Title: Danio rerio Suppressor of tumorigenicity 14 protein homolog (st14)

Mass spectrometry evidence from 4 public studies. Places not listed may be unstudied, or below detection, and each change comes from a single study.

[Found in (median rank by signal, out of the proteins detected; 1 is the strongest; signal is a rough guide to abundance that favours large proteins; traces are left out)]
* larval trunk: rank 1100 of 5700 (1 study)
* larva: rank 1600 of 6000 (1 study)
* sperm: rank 1800 of 4700 (1 study)
* embryo: rank 3100 of 7700 (1 study)